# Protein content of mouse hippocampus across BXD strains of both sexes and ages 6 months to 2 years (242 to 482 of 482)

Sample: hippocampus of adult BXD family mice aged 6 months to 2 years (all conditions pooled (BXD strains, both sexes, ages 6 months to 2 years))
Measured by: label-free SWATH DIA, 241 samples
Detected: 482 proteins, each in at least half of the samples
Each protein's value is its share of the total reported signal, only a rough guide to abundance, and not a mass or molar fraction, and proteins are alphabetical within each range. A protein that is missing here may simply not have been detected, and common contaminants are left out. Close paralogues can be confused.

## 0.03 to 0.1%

Aak1
Acot13
Actn1
Ahcyl2
Akr1b1
Aldh2
Ank3
Anxa5
Ap1b1
Arpc1a
Arpc3
Atp1b2
Atp2a2
Atp5f1d
Atp5mg
Atp5pf
Atp6v1c1
Atp6v1d
Bdh1
Bin1
Ca2
Cadm3
Camk2d
Cand1
Canx
Cap1
Capzb
Cbr1
Cct2
Cct3
Cct8
Ckmt2
Clta
Cmpk1
Cnrip1
Coro1a
Cox5b
Cplx2
Csrp1
Ctsd
Dclk1
Dctn2
Dnm3
Dpysl4
Dstn
Echs1
Eef1a2
Epb41l3
Etfa
Etfb
Fabp3
Fbxo2
Gatd3
Gda
Gls
Gnai1
Gnaq
Gng2
Gpm6b
Gstm5
H4c1
Hbb-b1
Hbb-b2
Hnrnpu
Hprt1
Hsp90b1
Hspa12b
Hspa1l
Hspa5
Icam5
Idh3g
Immt
Lgi1
Map6
Mapre3
Me3
Napb
Napg
Ncan
Ndufa10
Ndufa13
Ndufb1
Ndufs8
Nipsnap1
Npepps
Omg
Otub1
Oxct1
Pafah1b2
Park7
Pcbp1
Pdia3
Pfkm
Pfkp
Phb2
Phyhip
Picalm
Ppp1cc
Ppp2cb
Ppp2r1a
Ppp3r1
Prdx4
Ptprz1
Pura
Qdpr
Rab1a
Rac1
Ran
Rap1a
Rpl18
Rplp1
Rplp2
Rpsa
Sdhb
Septin3
Sirpa
Slc25a18
St13
Stip1
Suclg1
Sv2a
Syngap1
Syngr3
Syt2
Tagln3
Tcp1
Tomm70
Tpm3
Tubal3
Uba1y
Ubc
Ube2n
Uqcrb
Usp5
Vamp2
Vamp3
Vim
Ywhab

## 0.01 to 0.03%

Actr1b
Actr2
Actr3b
Alad
Aldh6a1
Anks1b
Apoo
Atp2b2
Atp5pb
Cacna2d1
Calb2
Cct4
Cct6a
Cd47
Cdc42
Cdk5
Cisd1
Cotl1
Ctnnb1
Ctsb
Cycs
Cyfip2
Dbi
Dbn1
Ddx39a
Dlg4
Dmxl2
Dnajc6
Dpp6
Efhd2
Fh
Glrx
Grb2
Gria1
Gstm3
Hadha
Hnrnpab
Hnrnph2
Homer1
Hpca
Hpcal4
Hsd17b10
Hspa4l
Kpnb1
Map2k1
Map4
Mgll
Mgst3
Napa
Ndufa5
Ndufa6
Ndufs7
Nefh
Nt5dc3
Ntm
Ola1
Opa1
Pcsk1n
Pea15
Pfkl
Pgm1
Pgrmc1
Plcb1
Plpp3
Ppm1e
Ppp1r7
Psat1
Ptpa
Pvalb
Pygm
Rab3c
Rhoa
Rhob
Rpl12
Rpl23
Rps13
Rps3
Rps4x
Rps7
Rtn3
Sars1
Scg2
Septin9
Skp1
Slc4a4
Snap47
Srr
Tf
Tmsb4x
Vcan
Vps35
Wasf1

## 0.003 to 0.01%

Calb1
Cct5
Cct7
Fasn
Krt8
Mtnd5
Mtpn
Myl11
Npm1
Slc4a10
Taldo1